FTL (Ferritin light chain), Homo sapiens (entries 1 to 279 of 1116)

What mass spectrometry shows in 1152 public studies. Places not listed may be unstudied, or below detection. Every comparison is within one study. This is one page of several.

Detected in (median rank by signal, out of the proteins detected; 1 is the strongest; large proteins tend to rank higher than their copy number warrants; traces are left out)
• hepatocyte-like cells | no. 5 of 3300 (1 study)
• liver metastasis | no. 9 of 7000 (1 study)
• blastocyst | no. 9 of 5800 (1 study)
• pelvis bone marrow | no. 24 of 5500 (1 study)
• vertebra bone marrow | no. 25 of 5400 (1 study)
• pelvis | no. 26 of 5400 (1 study)
• abdominal aorta | no. 10 of 600 (1 study)
• microglia | no. 35 of 7200 (1 study)
• lung alveoli | no. 18 of 1700 (1 study)
• lung adenocarcinoma | no. 31 of 4800 (2 studies, 12 to 50)
• articular chondrocytes | no. 39 of 7200 (1 study)
• vertebra | no. 39 of 5700 (1 study)
• 2-cell embryo | no. 50 of 6100 (1 study)
• skull | no. 44 of 4200 (2 studies, 21 to 67)
• hepatic progenitor cells | no. 40 of 3400 (1 study)
• mature scar | no. 26 of 1400 (1 study)
• vertebral bone marrow | no. 20 of 760 (1 study)
• monocytes (Homo sapiens with Zika virus) | no. 41 of 2800 (1 study)
• lymph node | no. 36 of 2000 (1 study)
• skull bone marrow | no. 56 of 4300 (1 study)
• substantia nigra | no. 50 of 3200 (4 studies, 13 to 140)
• lung tumor | no. 62 of 4700 (5 studies, 35 to 1300)
• macrophages | no. 54 of 3600 (2 studies, 50 to 59)
• pleura | no. 70 of 5500 (1 study)
• germinal vesicle oocytes | no. 79 of 6000 (1 study)
• vertebral bone | no. 21 of 360 (1 study)
• SNU-475 cells | no. 40 of 1000 (1 study)
• pancreatic stroma | no. 58 of 2000 (1 study)
• limbal epithelial stem cells | no. 100 of 4100 (1 study)
• meningioma | no. 76 of 2100 (1 study)
• perirhinal cortex | no. 120 of 4900 (1 study)
• carotid artery | no. 81 of 2200 (1 study)
• CA1 region of hippocampus | no. 130 of 5300 (1 study)
• iPSC-derived macrophages | no. 130 of 4500 (4 studies, 45 to 880)
• sonicate fluid | no. 84 of 1900 (2 studies, 48 to 120)
• feces | no. 49 of 610 (1 study)
• thrombus | no. 100 of 2300 (1 study)
• dermis | no. 110 of 2500 (2 studies, 39 to 170)
• choroid plexus organoids | no. 170 of 6300 (1 study)
• melanoma tumor | no. 120 of 2700 (1 study)
• spleen | no. 130 of 3200 (1 study)
• cartilage chondrocytes | no. 130 of 3100 (1 study)
• entorhinal cortex | no. 170 of 4800 (1 study)
• meninges | no. 130 of 2800 (2 studies, 100 to 170)
• trigeminal ganglion | no. 120 of 2300 (1 study)
• oral squamous cell carcinoma | no. 180 of 4600 (1 study)
• brain parenchyma | no. 65 of 570 (1 study)
• bronchoalveolar lavage fluid | no. 120 of 1800 (5 studies, 52 to 320)
• intervertebral disc (Homo sapiens with Mycobacterium tuberculosis) | no. 100 of 1400 (1 study)
• glioblastoma tumor | no. 160 of 3100 (1 study)
• exocrine pancreas parenchyma | no. 150 of 2500 (1 study)
• mural thrombus | no. 120 of 1700 (1 study)
• low-density neutrophils | no. 170 of 3200 (1 study)
• breast tumor | no. 170 of 3100 (8 studies, middle half 130 to 490)
• frontal cortex | no. 180 of 3300 (5 studies, 51 to 1200)
• dermal interstitial fluid | no. 110 of 1300 (1 study)
• iPSC-derived microglia | no. 220 of 4800 (4 studies, 24 to 4300)
• bone marrow | no. 200 of 3800 (2 studies, 65 to 330)
• MUTZ-3 cells | no. 220 of 4200 (1 study)
• brain | no. 230 of 4500 (4 studies, 210 to 1800)
• valve interstitial cells | no. 300 of 7600 (1 study)
• visceral adipose tissue | no. 160 of 2300 (3 studies, 160 to 220)
• lymph node perfusate | no. 130 of 1500 (1 study)
• VL-17A cells | no. 280 of 6100 (1 study)
• Purkinje cells | no. 210 of 3400 (1 study)
• tooth dentine | no. 40 of 120 (1 study)
• bone marrow reticulocytes | no. 150 of 1700 (1 study)
• kidney tubules | no. 260 of 5000 (1 study)
• hepatocytes | no. 230 of 3500 (7 studies, 78 to 520)
• craniopharyngioma | no. 230 of 3600 (1 study)
• femoral artery | no. 240 of 3600 (1 study)
• outer annulus fibrosus | no. 150 of 1500 (1 study)
• leukemic stem/progenitor cells | no. 350 of 7800 (1 study)
• induced hepatocytes | no. 300 of 5900 (1 study)
• pancreatic tumor stroma | no. 170 of 1900 (1 study)
• HGEK-16 gingival keratinocytes (Homo sapiens with Aggregatibacter actinomycetemcomitans) | no. 230 of 3300 (1 study)
• brown adipocytes | no. 220 of 3100 (1 study)
• carotid atherosclerotic plaque | no. 230 of 3000 (2 studies, 9 to 440)
• NP/inner annulus fibrosus | no. 130 of 990 (1 study)
• cerebral cortex | no. 310 of 5500 (5 studies, 160 to 890)
• brain capillary | no. 84 of 390 (1 study)
• white blood cells | no. 200 of 2100 (2 studies, 120 to 270)
• glioblastoma | no. 250 of 3200 (7 studies, 20 to 2000)
• inner annulus fibrosus | no. 140 of 970 (1 study)
• liver | no. 300 of 4700 (21 studies, middle half 100 to 550)
• duodenum | no. 160 of 1300 (2 studies, 100 to 220)
• HGEK-16 gingival keratinocytes (Homo sapiens with Aggregatibacter aphrophilus with Aggregatibacter actinomycetemcomitans) | no. 260 of 3300 (1 study)
• tumor-associated macrophages | no. 310 of 4700 (2 studies, 89 to 530)
• skin tumor | no. 360 of 6500 (1 study)
• cholangiocytes | no. 390 of 7500 (1 study)
• peripheral blood AML blasts | no. 340 of 5500 (1 study)
• synovial fibroblasts | no. 310 of 4100 (2 studies, 280 to 330)
• peripheral blood leukemia cells | no. 360 of 5600 (3 studies, 340 to 730)
• synovial membrane | no. 400 of 7000 (1 study)
• nasal epithelium ALI culture (Homo sapiens with Severe acute respiratory syndrome coronavirus 2) | no. 320 of 4300 (1 study)
• melanoma | no. 410 of 7300 (3 studies, 94 to 1900)
• hippocampus | no. 320 of 4100 (4 studies, 120 to 760)
• HGEK-16 gingival keratinocytes (Homo sapiens with Aggregatibacter aphrophilus) | no. 280 of 3300 (1 study)
• bronchoalveolar lavage fluid (Homo sapiens with Severe acute respiratory syndrome coronavirus 2) | no. 130 of 720 (1 study)
• nasal epithelium ALI culture | no. 320 of 4300 (1 study)
• cerebral arteries | no. 100 of 430 (1 study)
• pancreatic tumor | no. 360 of 5100 (4 studies, 100 to 1100)
• lentoid bodies | no. 470 of 8700 (1 study)
• teratoma | no. 300 of 3400 (1 study)
• tonsil | no. 360 of 5000 (1 study)
• subcutaneous adipose tissue | no. 290 of 3100 (4 studies, 210 to 500)
• bile | no. 240 of 2000 (2 studies, 100 to 370)
• esophagus | no. 330 of 3800 (2 studies, 130 to 520)
• monocyte-derived macrophages | no. 330 of 3900 (10 studies, middle half 110 to 620)
• AML blasts | no. 410 of 5800 (2 studies, 400 to 430)
• keratinocytes | no. 340 of 4000 (3 studies, 180 to 380)
• osteoblasts | no. 460 of 7100 (1 study)
• nucleus pulposus | no. 160 of 830 (1 study)
• metastatic pancreatic ductal adenocarcinoma tumor | no. 460 of 7000 (1 study)
• pancreatic islets | no. 410 of 5200 (2 studies, 330 to 480)
• intervertebral disc | no. 160 of 750 (2 studies, 51 to 260)
• kidney | no. 300 of 2700 (10 studies, middle half 180 to 460)
• IMR-90 cells | no. 510 of 7500 (1 study)
• pericytes (Homo sapiens with Human immunodeficiency virus 1 with Severe acute respiratory syndrome coronavirus 2) | no. 480 of 6500 (1 study)
• HGEK-16 gingival keratinocytes | no. 330 of 3100 (1 study)
• hepatocyte spheroids | no. 350 of 3200 (3 studies, 320 to 620)
• thyroid | no. 270 of 1900 (1 study)
• H4 cells | no. 440 of 5100 (1 study)
• kidney tubulointerstitium | no. 510 of 6800 (1 study)
• pericytes (Homo sapiens with Severe acute respiratory syndrome coronavirus 2) | no. 500 of 6500 (1 study)
• AC16 cells (Homo sapiens with Severe acute respiratory syndrome coronavirus 2) | no. 420 of 4400 (1 study)
• retinal pigment epithelium | no. 540 of 7100 (1 study)
• KGN cells | no. 410 of 4100 (3 studies, 340 to 540)
• cerebellar cortex | no. 250 of 1500 (1 study)
• mobilized peripheral blood CD34+ cells | no. 590 of 8300 (1 study)
• high-grade glioma | no. 390 of 3500 (2 studies, 33 to 740)
• amnion | no. 300 of 2100 (1 study)
• adrenal gland | no. 550 of 6900 (2 studies, 520 to 580)
• myocardium | no. 350 of 2800 (1 study)
• Huh7 cells (Homo sapiens with Poliovirus) | no. 280 of 1800 (1 study)
• rectal cancer | no. 420 of 4000 (1 study)
• sputum | no. 290 of 1800 (2 studies, 180 to 390)
• glomeruli | no. 420 of 3800 (2 studies, 260 to 580)
• head and neck squamous cell carcinoma tumor | no. 660 of 9200 (1 study)
• ovarian carcinoma | no. 460 of 4400 (1 study)
• stool | no. 130 of 370 (1 study)
• bile duct | no. 370 of 2800 (2 studies, 330 to 410)
• iPSC-derived myoblasts | no. 540 of 5700 (1 study)
• 3D bone model | no. 410 of 3300 (1 study)
• neutrophils | no. 390 of 2900 (5 studies, 280 to 1200)
• pancreatic β-like cell spheroids | no. 350 of 2400 (1 study)
• WI-38 cells | no. 370 of 2500 (1 study)
• medulloblastoma | no. 660 of 8200 (1 study)
• tumor pericytes | no. 550 of 5600 (1 study)
• medulloblastoma tumor | no. 680 of 8300 (1 study)
• sural nerve | no. 230 of 920 (1 study)
• cultured adipocytes | no. 580 of 6000 (1 study)
• dermal fibroblasts | no. 580 of 5700 (9 studies, middle half 430 to 1000)
• right atrial appendage | no. 480 of 3900 (1 study)
• premotor cortex | no. 470 of 3700 (1 study)
• placenta | no. 310 of 1600 (3 studies, 150 to 730)
• inner limiting membrane | no. 200 of 670 (1 study)
• articular cartilage | no. 200 of 630 (3 studies, 150 to 1700)
• fibroblastic foci | no. 370 of 2000 (2 studies, 64 to 670)
• ovarian tumor | no. 700 of 7300 (3 studies, 550 to 2400)
• liver spheroids | no. 630 of 5900 (1 study)
• cardiac organoids | no. 600 of 5200 (2 studies, 370 to 820)
• small intestine epithelium | no. 250 of 890 (1 study)
• HepAD38 cells | no. 550 of 4400 (1 study)
• UMRC-2 cells | no. 410 of 2400 (1 study)
• liver sinusoidal endothelial cells | no. 700 of 6800 (1 study)
• A549-ACE2 cells (Homo sapiens with Severe acute respiratory syndrome-related coronavirus) | no. 650 of 5700 (1 study)
• primary hepatocytes | no. 500 of 3300 (2 studies, 460 to 540)
• bone marrow mesenchymal stem cells | no. 550 of 4000 (3 studies, 150 to 1000)
• HFF-1 cells (Homo sapiens with Monkeypox virus) | no. 480 of 3000 (1 study)
• mitral valve | no. 380 of 1900 (2 studies, 300 to 470)
• coronary artery smooth muscle cells | no. 530 of 3600 (2 studies, 320 to 740)
• outer foreskin | no. 220 of 600 (1 study)
• Huh7 cells (Homo sapiens with Dengue virus) | no. 380 of 1800 (1 study)
• BLM cells | no. 800 of 7700 (1 study)
• bone marrow plasma cells | no. 640 of 4900 (2 studies, 8 to 1300)
• stem cell-derived islets | no. 620 of 4700 (1 study)
• olfactory mucosa | no. 530 of 3300 (1 study)
• circulating osteoprogenitor cells | no. 490 of 2900 (1 study)
• monocytes | no. 510 of 2900 (4 studies, 32 to 1800)
• hepatic stellate cells | no. 760 of 6400 (1 study)
• skin | no. 470 of 2400 (12 studies, middle half 370 to 680)
• epiretinal membrane | no. 330 of 1200 (1 study)
• cerebellum | no. 570 of 3500 (4 studies, 140 to 1200)
• skin mast cells | no. 530 of 2900 (1 study)
• SK-MEL-147 cells | no. 870 of 8000 (1 study)
• thyroid gland | no. 620 of 4000 (3 studies, 260 to 800)
• pancreatic tumor epithelium | no. 550 of 3200 (1 study)
• testicular peritubular cells | no. 500 of 2600 (2 studies, 240 to 760)
• olfactory bulb | no. 540 of 3000 (2 studies, 280 to 810)
• CD34+ bone marrow cells | no. 630 of 4100 (1 study)
• OKF6/TERT1 cells | no. 640 of 4100 (1 study)
• bone marrow mesenchymal stromal cells | no. 700 of 4800 (2 studies, 460 to 940)
• iPSC-derived astrocytes (Homo sapiens with JC polyomavirus) | no. 880 of 7600 (1 study)
• inner foreskin | no. 240 of 580 (1 study)
• adipose tissue mast cells | no. 550 of 3000 (1 study)
• colorectal tumor | no. 730 of 5100 (4 studies, 270 to 1800)
• astrocytes (Homo sapiens with Severe acute respiratory syndrome coronavirus 2) | no. 770 of 5600 (1 study)
• astrocytes | no. 770 of 5600 (1 study)
• H1944 cells | no. 540 of 2700 (1 study)
• tubulointerstitium | no. 380 of 1300 (1 study)
• cartilage | no. 260 of 620 (1 study)
• right ventricle myocardium | no. 540 of 2600 (1 study)
• semen | no. 450 of 1800 (1 study)
• pericytes | no. 860 of 6500 (1 study)
• follicular fluid | no. 340 of 980 (1 study)
• oral squamous cell carcinoma tissue | no. 450 of 1700 (1 study)
• colon | no. 720 of 4300 (8 studies, middle half 520 to 1400)
• stem cell-derived cerebral organoids | no. 820 of 5600 (1 study)
• glomerulus | no. 470 of 1800 (5 studies, 240 to 710)
• ARPE-19 cells | no. 1000 of 8300 (1 study)
• lens | no. 330 of 880 (2 studies, 260 to 400)
• iPSC-derived astrocytes | no. 920 of 6800 (4 studies, 62 to 1600)
• HFF-1 cells (Homo sapiens with Human betaherpesvirus 5) | no. 800 of 5100 (1 study)
• MD55A3 cells | no. 990 of 7700 (1 study)
• lung | no. 640 of 3200 (10 studies, middle half 310 to 800)
• SUM159PT cells | no. 660 of 3300 (2 studies, 500 to 810)
• breast | no. 540 of 2300 (6 studies, 120 to 1300)
• CD8+ CAR-T cells | no. 930 of 6400 (1 study)
• white matter | no. 520 of 2000 (6 studies, 130 to 2200)
• motor cortex | no. 640 of 3000 (1 study)
• induced regulatory T cells | no. 690 of 3500 (1 study)
• pancreatic stellate cells | no. 600 of 2600 (2 studies, 460 to 740)
• colon submucosa/wall | no. 640 of 3000 (1 study)
• synovial fluid | no. 210 of 310 (1 study)
• cytotrophoblast progenitor cells | no. 640 of 2900 (1 study)
• HFF-1 cells | no. 810 of 4700 (4 studies, 260 to 3300)
• coronary artery | no. 350 of 880 (1 study)
• Huh7 cells (Homo sapiens with Zika virus) | no. 500 of 1800 (1 study)
• B-ALL cells | no. 510 of 1800 (1 study)
• diffuse intrinsic pontine glioma cells | no. 610 of 2600 (1 study)
• brainstem | no. 750 of 4000 (1 study)
• gastric tumor stroma | no. 470 of 1500 (1 study)
• THP-1 cells (Homo sapiens with Semliki Forest virus) | no. 840 of 4900 (1 study)
• blood neutrophils | no. 710 of 3500 (10 studies, middle half 460 to 890)
• temporal cortex | no. 840 of 4800 (2 studies, 540 to 1100)
• left ventricle myocardium | no. 630 of 2700 (3 studies, 370 to 1200)
• jejunal mucosa | no. 1000 of 6400 (1 study)
• intestine | no. 610 of 2400 (2 studies, 360 to 870)
• uterine fluid | no. 620 of 2400 (1 study)
• blood serum | no. 240 of 360 (2 studies, 130 to 360)
• iPSC-derived midbrain dopaminergic neurons | no. 1100 of 6800 (2 studies, 780 to 1400)
• interventricular septum | no. 960 of 5400 (1 study)
• AGS cells | no. 950 of 5300 (3 studies, 840 to 3300)
• seminal plasma | no. 370 of 780 (1 study)
• surgical drain fluid | no. 540 of 1700 (1 study)
• double-positive cells | no. 1000 of 5800 (1 study)
• epidermal keratinocytes | no. 720 of 2900 (3 studies, 210 to 2000)
• midbrain organoids | no. 880 of 4400 (2 studies, 840 to 930)
• WM239A cells | no. 1100 of 7200 (1 study)
• amniotic fluid cells | no. 630 of 2200 (2 studies, 160 to 1100)
• cerebrospinal fluid | no. 430 of 1000 (6 studies, 180 to 940)
• NCI-H2030 cells | no. 1100 of 6200 (1 study)
• alveoli | no. 510 of 1400 (1 study)
• ChiPS4 cells | no. 860 of 3900 (1 study)
• dental plaque (microbial community with Homo sapiens) | no. 690 of 2500 (1 study)
• SaOS-2 cells | no. 1000 of 5400 (2 studies, 980 to 1100)
• municipal wastewater influent (microbial community with Homo sapiens) | no. 1300 of 9000 (1 study)
• SK-HEP-1 cells | no. 850 of 3600 (1 study)
• pancreas | no. 950 of 4500 (5 studies, 650 to 2400)
• MDA-MB-436 cells | no. 580 of 1600 (1 study)
• colon goblet cells | no. 1200 of 6800 (1 study)
• prostate tumor orthograft (Homo sapiens with Mus musculus) | no. 780 of 3000 (1 study)
• neurons | no. 1100 of 5800 (1 study)
• brainstem organoids | no. 790 of 3000 (1 study)
• sensorimotor cortex | no. 820 of 3200 (1 study)
• cardiac microtissue | no. 840 of 3300 (1 study)
• dentate gyrus | no. 1000 of 4900 (1 study)
• blood | no. 390 of 710 (1 study)
• transplanted colon organoids | no. 1000 of 4700 (1 study)
• urinary bladder | no. 820 of 3100 (2 studies, 790 to 850)
• EOL-1 cells | no. 1100 of 5900 (1 study)
• cardiac fibroblasts | no. 840 of 3200 (2 studies, 400 to 1300)
• A549 cells (Homo sapiens with Influenza B virus) | no. 1100 of 5300 (1 study)
• LPS141 cells | no. 1200 of 6600 (1 study)
• epithelium overlying fibroblastic foci | no. 760 of 2500 (1 study)
• prefrontal cortex | no. 610 of 1600 (3 studies, 530 to 1000)
• vitreous humor | no. 350 of 550 (2 studies, 350 to 360)
• Expi293F cells | no. 890 of 3400 (1 study)